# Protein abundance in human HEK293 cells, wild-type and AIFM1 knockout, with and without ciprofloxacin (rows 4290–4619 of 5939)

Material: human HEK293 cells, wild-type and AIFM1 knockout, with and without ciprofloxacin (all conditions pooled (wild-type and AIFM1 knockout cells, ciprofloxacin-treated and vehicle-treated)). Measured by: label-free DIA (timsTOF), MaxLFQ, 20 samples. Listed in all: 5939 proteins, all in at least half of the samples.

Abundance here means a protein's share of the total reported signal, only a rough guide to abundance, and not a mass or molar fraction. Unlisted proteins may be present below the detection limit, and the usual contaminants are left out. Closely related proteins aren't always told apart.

symbol	share (ppm)	detected in
AKT1	24	20/20
NFATC4	24	20/20
KRT18	24	20/20
KBTBD2	24	20/20
DCTD	24	20/20
HIF1AN	24	20/20
TNRC6A	24	20/20
ADI1	24	20/20
SCAP	24	20/20
SIRT5	24	20/20
IMP3	24	20/20
PI4K2A	24	20/20
GRK6	24	20/20
COMMD4	24	19/20
PRAME	24	18/20
KIFBP	24	20/20
SLC30A1	24	17/20
SPEN	24	20/20
EEF1AKMT4/EEF1AKMT4-ECE2	24	20/20
DNMBP	24	20/20
ZNF592	24	20/20
RETREG2	24	20/20
NUF2	24	20/20
PTPRS	24	20/20
HMGCL	24	20/20
ERCC6	24	20/20
MRPL13	24	18/20
SEPTIN3	24	20/20
NOP53	24	18/20
DDHD1	24	20/20
PJA1	24	20/20
CACHD1	24	20/20
SETX	24	18/20
FAM114A2	24	20/20
ACSS1	24	20/20
CNPY2	24	19/20
CAMKK2	24	20/20
SHQ1	24	20/20
EXOC5	24	18/20
RFLNB	24	20/20
NDUFB9	24	16/20
DEPDC5	24	20/20
REEP4	24	20/20
CAMK1	24	20/20
MTMR10	24	18/20
POLR3F	24	20/20
VCPIP1	24	20/20
DNAJC30	24	20/20
TMEM131	24	20/20
BACC1	24	16/20
RMI2	24	20/20
AP5B1	24	20/20
RMND5A	24	20/20
WWP1	24	19/20
AMDHD2	24	20/20
PIGO	24	20/20
MYEF2	24	17/20
SETD2	24	20/20
RAPGEF6	24	20/20
CDC42EP4	24	20/20
TOM1L1	24	20/20
STXBP5	24	20/20
KIAA2013	24	18/20
TRAPPC10	24	20/20
FCSK	24	20/20
NDUFA6	24	20/20
PIK3R2	24	20/20
NEPRO	24	20/20
ZNHIT2	23	20/20
RNF216	23	16/20
NDUFC2	23	14/20
TONSL	23	20/20
GREB1L	23	20/20
ALG12	23	19/20
POFUT1	23	20/20
RPL32	23	17/20
MIPEP	23	20/20
CTTNBP2NL	23	20/20
GPBP1	23	20/20
PIBF1	23	20/20
DDX18	23	20/20
DTD1	23	20/20
NF2	23	20/20
RAB43	23	20/20
ECE1	23	20/20
TMPPE	23	20/20
RSBN1	23	20/20
CYCS	23	20/20
OSCP1	23	20/20
HDAC8	23	20/20
PCNX4	23	19/20
USP33	23	20/20
MRPL50	23	20/20
ANKRD40	23	20/20
DDX28	23	20/20
PAPOLG	23	20/20
SPRTN	23	20/20
DBI	23	20/20
TAF7	23	19/20
INTS14	23	20/20
ARL13B	23	20/20
LSM11	23	20/20
KDM3A	23	20/20
PALM	23	20/20
NUDT16	23	20/20
PTDSS2	23	19/20
MNAT1	23	20/20
TXNL4A	23	20/20
LIMK2	23	18/20
RHBDD1	23	17/20
MICU2	23	20/20
TUBE1	23	20/20
SLC26A6	23	20/20
ACY1	23	20/20
LRRC1	23	20/20
ERO1A	23	20/20
TMEM168	23	20/20
HAUS5	23	20/20
TYW5	23	20/20
DCTN3	23	18/20
NDUFV2	23	19/20
WWC2	23	19/20
HEATR5B	23	20/20
EME1	23	20/20
RSBN1L	23	19/20
USP20	23	20/20
SDR39U1	23	20/20
GPC1	23	20/20
COPRS	23	20/20
PURB	23	20/20
GALE	23	20/20
TAF1	23	20/20
ALG10/ALG10B	23	20/20
JPT1	23	20/20
NID1	23	20/20
DNA2	23	20/20
COL6A1	22	18/20
CNOT2	22	20/20
TTC38	22	20/20
GALNT4	22	20/20
MCM9	22	20/20
FIBP	22	20/20
PKN3	22	20/20
KCTD17	22	20/20
COG6	22	20/20
SGK3	22	20/20
GOLPH3L	22	20/20
ARSA	22	20/20
PPM1M	22	12/20
KIN	22	20/20
MVK	22	20/20
NSRP1	22	20/20
CSPG4	22	20/20
IRF2BP1	22	19/20
HYCC1	22	20/20
POMP	22	19/20
ASPSCR1	22	20/20
INPP5K	22	20/20
NRP2	22	20/20
ISOC2	22	20/20
OXR1	22	20/20
PPP1R8	22	20/20
PRDM10	22	20/20
MPHOSPH9	22	20/20
PRKG1	22	20/20
MGAT4B	22	20/20
GPSM1	22	20/20
DNAJC19	22	20/20
CASP8	22	20/20
ALCAM	22	20/20
SUFU	22	20/20
CDK12	22	20/20
PLS1	22	20/20
UBXN6	22	20/20
CSNK1G3	22	20/20
ATF6	22	19/20
SCFD2	22	20/20
GTF2H4	22	20/20
NFX1	22	20/20
ERCC5	22	20/20
ANKRD13A	22	20/20
KSR1	22	20/20
CLTB	22	12/20
ANKMY2	22	20/20
KIAA0586	22	20/20
ME1	22	20/20
MCAM	22	20/20
FCHO2	22	20/20
AGPAT5	22	20/20
MAN2A1	22	20/20
RRP1	22	20/20
HOXA10	22	19/20
IGSF8	22	20/20
PRORP	22	20/20
ABAT	22	20/20
RAI14	22	20/20
IKBIP	22	17/20
ITM2C	22	20/20
STMN1	22	19/20
NPC1	22	20/20
MRS2	22	20/20
PPT2	22	16/20
DDX19B	22	20/20
TDG	22	18/20
CHD9	22	20/20
PARP4	22	20/20
STK39	22	20/20
ABHD12	22	19/20
MAPK7	22	20/20
MDP1	22	20/20
CLASRP	22	20/20
ZCCHC3	22	20/20
TRIM21	21	19/20
KIF13A	21	20/20
ACTR6	21	20/20
EXOC7	21	18/20
AKR1A1	21	20/20
MRPS27	21	20/20
DCP1B	21	20/20
CHN1	21	20/20
SOS1	21	20/20
PFKFB4	21	20/20
PYGO2	21	20/20
PJA2	21	20/20
WDR45	21	20/20
SMIM26	21	18/20
NKIRAS1	21	20/20
BCAS2	21	20/20
ELP6	21	20/20
EIF2AK1	21	20/20
CCDC88C	21	20/20
SIN3B	21	20/20
MRPL55	21	16/20
VANGL2	21	20/20
ATF6B	21	19/20
SPG7	21	20/20
CLMN	21	20/20
WNK3	21	20/20
ATG5	21	20/20
MEF2C	21	19/20
NDUFA12	21	20/20
SUPT7L	21	18/20
RECQL4	21	20/20
TMEM245	21	20/20
VPS53	21	20/20
GPAT3	21	20/20
SLC67A1	21	20/20
MASTL	21	20/20
RPL7L1	21	12/20
XPC	21	20/20
CCDC85C	21	18/20
ZCCHC17	21	20/20
R3HDM1	21	19/20
NUDT9	21	20/20
TRMU	21	20/20
LUM	21	20/20
CDK11A	21	20/20
DUS2	21	20/20
TACC2	21	20/20
MTCL2	21	20/20
LNPEP	21	19/20
MEN1	21	20/20
NAT1	21	20/20
ACBD5	21	20/20
RFK	21	20/20
MAP9	21	20/20
STX12	21	20/20
SH3KBP1	21	20/20
MANEA	21	19/20
PPP3R1	21	20/20
TACC1	21	20/20
ITPRID2	21	20/20
PPP1R2	21	19/20
DDX52	21	20/20
MAST2	21	20/20
CDK16	21	20/20
SLC12A9	21	19/20
IFT88	21	14/20
NT5C	21	18/20
KIF16B	21	20/20
CAMKMT	21	20/20
FOXP4	21	20/20
NOTCH1	21	17/20
KLHL42	21	20/20
RABAC1	21	20/20
CNOT4	21	20/20
GINS2	21	20/20
CKAP2	21	20/20
PTRH2	21	20/20
HELZ2	21	20/20
DERA	21	19/20
DSC2	21	20/20
CHAMP1	21	20/20
MON1A	21	20/20
BORCS7	21	16/20
KCTD5	21	20/20
TBC1D1	21	20/20
SDE2	21	19/20
ARHGAP18	21	20/20
TBC1D10A	21	20/20
CUEDC1	20	19/20
NCOA7	20	20/20
ZFP64	20	17/20
ZYX	20	20/20
CEP170B	20	20/20
MEX3D	20	18/20
PEX6	20	20/20
RBMX2	20	20/20
ADAM17	20	20/20
MED13L	20	20/20
ARHGEF26	20	20/20
SMARCAL1	20	20/20
HECW2	20	20/20
DENND11	20	20/20
MAP3K5	20	19/20
DONSON	20	20/20
ZC3H13	20	20/20
AS3MT	20	20/20
ELL	20	19/20
SPECC1L	20	20/20
IL17RA	20	20/20
GDPGP1	20	19/20
PLEKHM2	20	20/20
MRTFB	20	20/20
APOOL	20	20/20
FBRSL1	20	19/20
KNOP1	20	14/20
KCTD9	20	20/20
ALAS1	20	20/20
TEDC1	20	20/20